**PP_0891 (Lipid/polyisoprenoid-binding YceI-like domain-containing protein), Pseudomonas putida**

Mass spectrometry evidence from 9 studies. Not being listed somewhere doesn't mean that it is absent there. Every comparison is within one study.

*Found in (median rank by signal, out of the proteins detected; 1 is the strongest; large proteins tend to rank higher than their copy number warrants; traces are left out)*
• cultured cells [rank 1300 of 2100 (9 studies, middle half 1200 to 1500)]

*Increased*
• isoprenol vs no isoprenol, in Pseudomonas putida KT2440 strain HGL0496 cultured in M9 glucose medium: 2-fold (n=3)
• isoprenol vs no isoprenol, in Pseudomonas putida KT2440 strain HGL0640 cultured in M9 glucose medium: 2.2-fold (n=3)

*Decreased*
• 48 h vs 8 h in deepwell plates, in Pseudomonas putida KT2440 engineered strain 2595: 2.3-fold (n=3)
• CRISPRi PP_0368+PP_0751+PP_0813 vs control strain, in Pseudomonas putida KT2440 CRISPRi strains engineered for isoprenol production: 7.1-fold (n=3)
• CRISPRi PP_0751+PP_4191 vs control strain, in Pseudomonas putida KT2440 CRISPRi strains engineered for isoprenol production: 6.2-fold (n=3)
• 50 uM PQQ vs DMSO, start-phase culture, in Pseudomonas putida KT2440 cells: 1.6-fold (n=4)